# Endocytosed surface proteins in hypoxic patient-derived glioblastoma cells (U3047MG) [1-204 of 408]

U3047MG is a patient-derived glioblastoma culture grown without serum on laminin in neural stem cell medium with EGF and FGF2. The cells were kept at 1% oxygen for 24 hours. Surface proteins were then tagged with a cleavable, membrane-impermeable biotin and allowed to internalize for 2 hours. Biotin left on the surface was stripped with MesNa, and the internalized proteins were captured on streptavidin. The comparison is a background capture from hypoxic cells stripped before internalization.

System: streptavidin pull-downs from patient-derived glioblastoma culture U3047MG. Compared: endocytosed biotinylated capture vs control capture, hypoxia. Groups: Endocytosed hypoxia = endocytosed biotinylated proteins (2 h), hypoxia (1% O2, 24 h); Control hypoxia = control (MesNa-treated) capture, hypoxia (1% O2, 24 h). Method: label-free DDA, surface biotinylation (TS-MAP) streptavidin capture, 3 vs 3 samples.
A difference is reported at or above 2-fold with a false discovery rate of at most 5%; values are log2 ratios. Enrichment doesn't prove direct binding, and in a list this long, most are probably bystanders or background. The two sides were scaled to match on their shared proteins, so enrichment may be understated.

Of 1708 proteins compared, 408 were enriched.

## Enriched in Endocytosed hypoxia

| symbol | name | log2 fold change | replicates agreeing |
| --- | --- | --- | --- |
| HLA-A | HLA class I histocompatibility antigen, A alpha chain | +6.5 | 3/3 |
| CORO2B | Coronin-2B | +6.5 | 3/3 |
| PTGFRN | Prostaglandin F2 receptor negative regulator | +6.2 | 3/3 |
| CDH2 | Cadherin-2 | +5.3 | 3/3 |
| SEZ6L2 | Seizure 6-like protein 2 | +5.3 | 3/3 |
| JAM3 | Junctional adhesion molecule C | +5.1 | 3/3 |
| CXADR | Coxsackievirus and adenovirus receptor | +5.0 | 3/3 |
| NECTIN2 | Nectin-2 | +4.9 | 3/3 |
| LSAMP | Limbic system-associated membrane protein | +4.8 | 3/3 |
| SLC4A4 | Electrogenic sodium bicarbonate cotransporter 1 | +4.7 | 3/3 |
| ANO6 | Anoctamin-6 | +4.7 | 3/3 |
| LRP1 | Prolow-density lipoprotein receptor-related protein 1 | +4.7 | 3/3 |
| SLC16A1 | Monocarboxylate transporter 1 | +4.7 | 3/3 |
| IGF2R | Cation-independent mannose-6-phosphate receptor | +4.7 | 3/3 |
| CD151 | CD151 antigen | +4.5 | 3/3 |
| NTRK3 | NT-3 growth factor receptor | +4.5 | 3/3 |
| EPDR1 | Mammalian ependymin-related protein 1 | +4.5 | 3/3 |
| LPAR1 | Lysophosphatidic acid receptor 1 | +4.3 | 3/3 |
| HLA-B | HLA class I histocompatibility antigen, B alpha chain | +4.2 | 3/3 |
| PRDX4 | Peroxiredoxin-4 | +4.2 | 3/3 |
| MRC2 | C-type mannose receptor 2 | +4.2 | 3/3 |
| VDAC2 | Non-selective voltage-gated ion channel VDAC2 | +4.1 | 3/3 |
| LAMA1 | Laminin subunit alpha-1 | +4.1 | 3/3 |
| FOLH1 | Glutamate carboxypeptidase 2 | +4.1 | 3/3 |
| CELSR1 | Cadherin EGF LAG seven-pass G-type receptor 1 | +4.1 | 3/3 |
| ALCAM | CD166 antigen | +4.0 | 3/3 |
| NLGN3 | Neuroligin-3 | +4.0 | 3/3 |
| CADM1 | Cell adhesion molecule 1 | +3.9 | 3/3 |
| GJA1 | Gap junction alpha-1 protein | +3.9 | 3/3 |
| ITFG1 | T-cell immunomodulatory protein | +3.9 | 3/3 |
| SLC7A1 | High affinity cationic amino acid transporter 1 | +3.9 | 3/3 |
| NCAM1 | Neural cell adhesion molecule 1 | +3.9 | 3/3 |
| BSG | Basigin | +3.9 | 3/3 |
| ADAM15 | Disintegrin and metalloproteinase domain-containing protein 15 | +3.9 | 3/3 |
| GPM6B | Neuronal membrane glycoprotein M6-b | +3.8 | 3/3 |
| AASDHPPT | L-aminoadipate-semialdehyde dehydrogenase-phosphopantetheinyl transferase | +3.8 | 3/3 |
| SPPL2A | Signal peptide peptidase-like 2A | +3.8 | 3/3 |
| LRIG1 | Leucine-rich repeats and immunoglobulin-like domains protein 1 | +3.7 | 3/3 |
| HDLBP | Vigilin | +3.7 | 3/3 |
| ROBO1 | Roundabout homolog 1 | +3.7 | 3/3 |
| UQCRC2 | Cytochrome b-c1 complex subunit 2, mitochondrial | +3.7 | 3/3 |
| EPHA3 | Ephrin type-A receptor 3 | +3.6 | 3/3 |
| ITGAV | Integrin alpha-V | +3.6 | 3/3 |
| ITGB1 | Integrin beta-1 | +3.6 | 3/3 |
| ACTB | Actin, cytoplasmic 1 | +3.6 | 3/3 |
| ACTBL2 | Beta-actin-like protein 2 | +3.6 | 3/3 |
| TMEM30A | Cell cycle control protein 50A | +3.6 | 3/3 |
| ABCE1 | ATP-binding cassette sub-family E member 1 | +3.6 | 3/3 |
| UPF1 | Regulator of nonsense transcripts 1 | +3.6 | 3/3 |
| ECE1 | Endothelin-converting enzyme 1 | +3.5 | 3/3 |
| SLC27A3 | Long-chain fatty acid transport protein 3 | +3.5 | 3/3 |
| PODXL | Podocalyxin | +3.5 | 3/3 |
| SORT1 | Sortilin | +3.5 | 3/3 |
| PRSS12 | Neurotrypsin | +3.5 | 3/3 |
| ENDOD1 | Endonuclease domain-containing 1 protein | +3.5 | 3/3 |
| TTYH1 | Protein tweety homolog 1 | +3.5 | 3/3 |
| PVR | Poliovirus receptor | +3.5 | 3/3 |
| CDH11 | Cadherin-11 | +3.4 | 3/3 |
| ITGB5 | Integrin beta-5 | +3.4 | 3/3 |
| MYORG | Myogenesis-regulating glycosidase | +3.4 | 3/3 |
| TSPAN14 | Tetraspanin-14 | +3.4 | 3/3 |
| SLC4A2 | Anion exchange protein 2 | +3.4 | 3/3 |
| HEPACAM | Hepatic and glial cell adhesion molecule | +3.4 | 3/3 |
| CD44 | CD44 antigen | +3.4 | 3/3 |
| LDLR | Low-density lipoprotein receptor | +3.3 | 3/3 |
| DYNC1LI1 | Cytoplasmic dynein 1 light intermediate chain 1 | +3.3 | 3/3 |
| ADAM9 | Disintegrin and metalloproteinase domain-containing protein 9 | +3.3 | 3/3 |
| ATP6V0A1 | V-type proton ATPase 116 kDa subunit a 1 | +3.2 | 3/3 |
| JAM2 | Junctional adhesion molecule B | +3.2 | 3/3 |
| SHMT2 | Serine hydroxymethyltransferase, mitochondrial | +3.2 | 3/3 |
| KIDINS220 | Kinase D-interacting substrate of 220 kDa | +3.2 | 3/3 |
| TFRC | Transferrin receptor protein 1 | +3.1 | 3/3 |
| ATP1A1 | Sodium/potassium-transporting ATPase subunit alpha-1 | +3.0 | 3/3 |
| PLXNB2 | Plexin-B2 | +3.0 | 3/3 |
| RPL13A | Large ribosomal subunit protein uL13 | +3.0 | 3/3 |
| ILDR2 | Immunoglobulin-like domain-containing receptor 2 | +3.0 | 3/3 |
| IDH1 | Isocitrate dehydrogenase [NADP] cytoplasmic | +3.0 | 3/3 |
| ANTXR1 | Anthrax toxin receptor 1 | +3.0 | 3/3 |
| NFASC | Neurofascin | +3.0 | 3/3 |
| PLXNB1 | Plexin-B1 | +2.9 | 3/3 |
| LRRC8A | Volume-regulated anion channel subunit LRRC8A | +2.9 | 3/3 |
| NCSTN | Nicastrin | +2.9 | 3/3 |
| DDR1 | Epithelial discoidin domain-containing receptor 1 | +2.9 | 3/3 |
| ATG9A | Autophagy-related protein 9A | +2.9 | 3/3 |
| CPD | Carboxypeptidase D | +2.9 | 3/3 |
| GPRC5B | G-protein coupled receptor family C group 5 member B | +2.9 | 3/3 |
| SLC44A2 | Choline transporter-like protein 2 | +2.9 | 3/3 |
| NT5E | 5'-nucleotidase | +2.9 | 3/3 |
| PPP1R12A | Protein phosphatase 1 regulatory subunit 12A | +2.8 | 3/3 |
| EPHX1 | Epoxide hydrolase 1 | +2.8 | 3/3 |
| ATP1B3 | Sodium/potassium-transporting ATPase subunit beta-3 | +2.8 | 3/3 |
| TMEM132A | Transmembrane protein 132A | +2.8 | 3/3 |
| SEMA6D | Semaphorin-6D | +2.8 | 3/3 |
| ENO2 | Gamma-enolase | +2.8 | 3/3 |
| MCCC2 | Methylcrotonoyl-CoA carboxylase beta chain, mitochondrial | +2.7 | 3/3 |
| NEO1 | Neogenin | +2.7 | 3/3 |
| PTTG1IP | Pituitary tumor-transforming gene 1 protein-interacting protein | +2.7 | 3/3 |
| FREM2 | FRAS1-related extracellular matrix protein 2 | +2.7 | 3/3 |
| SLC12A7 | Solute carrier family 12 member 7 | +2.7 | 3/3 |
| GBE1 | 1,4-alpha-glucan-branching enzyme | +2.7 | 3/3 |
| ITGA3 | Integrin alpha-3 | +2.7 | 3/3 |
| ITGB8 | Integrin beta-8 | +2.7 | 3/3 |
| LAMC1 | Laminin subunit gamma-1 | +2.7 | 3/3 |
| AGRN | Agrin | +2.6 | 3/3 |

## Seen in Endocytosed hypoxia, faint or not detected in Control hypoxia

| symbol | protein name | replicates detected |
| --- | --- | --- |
| CD99 | CD99 antigen | 3/3 |
| SAMM50 | Sorting and assembly machinery component 50 homolog | 3/3 |
| SLC4A8 | Electroneutral sodium bicarbonate exchanger 1 | 3/3 |
| B2M | Beta-2-microglobulin | 3/3 |
| CNTN1 | Contactin-1 | 3/3 |
| CD70 | CD70 antigen | 3/3 |
| SLC35F1 | Solute carrier family 35 member F1 | 3/3 |
| TPBG | Trophoblast glycoprotein | 3/3 |
| CHAMP1 | Chromosome alignment-maintaining phosphoprotein 1 | 3/3 |
| MAVS | Mitochondrial antiviral-signaling protein | 3/3 |
| NTRK2 | BDNF/NT-3 growth factors receptor | 3/3 |
| MYADM | Myeloid-associated differentiation marker | 3/3 |
| MPZL1 | Myelin protein zero-like protein 1 | 3/3 |
| ARHGDIA | Rho GDP-dissociation inhibitor 1 | 3/3 |
| IGSF3 | Immunoglobulin superfamily member 3 | 3/3 |
| OPRD1 | Delta-type opioid receptor | 3/3 |
| PSMB4 | Proteasome subunit beta type-4 | 3/3 |
| XPR1 | Solute carrier family 53 member 1 | 3/3 |
| APLP2 | Amyloid beta precursor like protein 2 | 3/3 |
| HLA-C | HLA class I histocompatibility antigen, C alpha chain | 3/3 |
| EPHA4 | Ephrin type-A receptor 4 | 3/3 |
| NLGN2 | Neuroligin-2 | 3/3 |
| TNPO2 | Transportin-2 | 3/3 |
| TAP1 | Antigen peptide transporter 1 | 3/3 |
| CLCN7 | H(+)/Cl(-) exchange transporter 7 | 3/3 |
| OCLN | Occludin | 3/3 |
| NLGN4X | Neuroligin-4, X-linked | 3/3 |
| MRPL28 | Large ribosomal subunit protein bL28m | 3/3 |
| ATP11B | Phospholipid-transporting ATPase IF | 3/3 |
| RTN4RL2 | Reticulon-4 receptor-like 2 | 3/3 |
| SCAMP2 | Secretory carrier-associated membrane protein 2 | 3/3 |
| GAA | Lysosomal alpha-glucosidase | 3/3 |
| MFSD6 | Major facilitator superfamily domain-containing protein 6 | 3/3 |
| CNNM3 | Metal transporter CNNM3 | 3/3 |
| GLIPR1 | Glioma pathogenesis-related protein 1 | 3/3 |
| TNFRSF19 | Tumor necrosis factor receptor superfamily member 19 | 3/3 |
| NOTCH2 | Neurogenic locus notch homolog protein 2 | 3/3 |
| DDR2 | Discoidin domain-containing receptor 2 | 3/3 |
| CDH4 | Cadherin-4 | 3/3 |
| HNRNPC | Heterogeneous nuclear ribonucleoproteins C1/C2 | 3/3 |
| CHRM3 | Muscarinic acetylcholine receptor M3 | 3/3 |
| NTN1 | Netrin-1 | 3/3 |
| BCL7B | B-cell CLL/lymphoma 7 protein family member B | 3/3 |
| MPZ | Myelin protein P0 | 3/3 |
| VPS35L | VPS35 endosomal protein-sorting factor-like | 3/3 |
| ARVCF | Splicing regulator ARVCF | 3/3 |
| LNPEP | Leucyl-cystinyl aminopeptidase | 3/3 |
| ADGRL1 | Adhesion G protein-coupled receptor L1 | 3/3 |
| LRRN1 | Leucine-rich repeat neuronal protein 1 | 3/3 |
| SCARB1 | Scavenger receptor class B member 1 | 3/3 |
| RPL36AL | Ribosomal protein eL42-like | 3/3 |
| FZD6 | Frizzled-6 | 3/3 |
| SLC5A6 | Sodium-dependent multivitamin transporter | 3/3 |
| LTA4H | Leukotriene A-4 hydrolase | 3/3 |
| GDPD2 | Glycerophosphoinositol inositolphosphodiesterase GDPD2 | 3/3 |
| NECTIN1 | Nectin-1 | 3/3 |
| DERL2 | Derlin-2 | 3/3 |
| YTHDC1 | YTH domain-containing protein 1 | 3/3 |
| CELSR3 | Cadherin EGF LAG seven-pass G-type receptor 3 | 3/3 |
| CAVIN1 | Caveolae-associated protein 1 | 3/3 |
| DDX46 | Probable ATP-dependent RNA helicase DDX46 | 3/3 |
| NUP58 | Nucleoporin p58/p45 | 3/3 |
| RFTN2 | Raftlin-2 | 3/3 |
| RELL1 | RELT-like protein 1 | 3/3 |
| SLC1A4 | Neutral amino acid transporter A | 3/3 |
| NGFR | Tumor necrosis factor receptor superfamily member 16 | 3/3 |
| HLA-H | Putative HLA class I histocompatibility antigen, alpha chain H | 3/3 |
| F11R | Junctional adhesion molecule A | 3/3 |
| SLC5A3 | Sodium/myo-inositol cotransporter | 3/3 |
| PGM2 | Phosphopentomutase | 3/3 |
| CAPZB | F-actin-capping protein subunit beta | 3/3 |
| PRKCD | Protein kinase C delta type | 3/3 |
| FMNL2 | Formin-like protein 2 | 3/3 |
| ELOA | Elongin-A | 3/3 |
| HSPA4 | Heat shock 70 kDa protein 4 | 3/3 |
| TMEM9 | Proton-transporting V-type ATPase complex assembly regulator TMEM9 | 3/3 |
| HEG1 | Protein HEG homolog 1 | 3/3 |
| CTNNA1 | Catenin alpha-1 | 3/3 |
| CALD1 | Caldesmon | 3/3 |
| HYAL2 | Hyaluronidase-2 | 3/3 |
| VKORC1L1 | Vitamin K epoxide reductase complex subunit 1-like protein 1 | 3/3 |
| SSR3 | Translocon-associated protein subunit gamma | 3/3 |
| SUPT5H | Transcription elongation factor SPT5 | 3/3 |
| CRAT | Carnitine O-acetyltransferase | 3/3 |
| DPP10 | Inactive dipeptidyl peptidase 10 | 3/3 |
| KIF11 | Kinesin-like protein KIF11 | 3/3 |
| NUP160 | Nuclear pore complex protein Nup160 | 3/3 |
| ATG16L1 | Autophagy-related protein 16-1 | 3/3 |
| PTCH1 | Protein patched homolog 1 | 3/3 |
| TMEM106B | Transmembrane protein 106B | 3/3 |
| MAN2B1 | Lysosomal alpha-mannosidase | 3/3 |
| PPA1 | Inorganic pyrophosphatase | 3/3 |
| SEMA4B | Semaphorin-4B | 3/3 |
| MEGF10 | Multiple epidermal growth factor-like domains protein 10 | 3/3 |
| EIF2B5 | Translation initiation factor eIF2B subunit epsilon | 3/3 |
| GPR161 | G-protein coupled receptor 161 | 3/3 |
| ALK | ALK tyrosine kinase receptor | 3/3 |
| HSPA2 | Heat shock-related 70 kDa protein 2 | 3/3 |
| RFC1 | Replication factor C subunit 1 | 3/3 |
| CDC42 | Cell division control protein 42 homolog | 3/3 |

The enriched set is rich in adhesion molecules typical of neural and glial cells: N-cadherin, JAM3, nectin-2, LSAMP and the TrkC receptor NTRK3. The coxsackievirus and adenovirus receptor CXADR is strongly enriched, and HLA-A, HLA-B and beta-2-microglobulin show that MHC class I is internalized. Fold values describe enrichment over background, not abundance.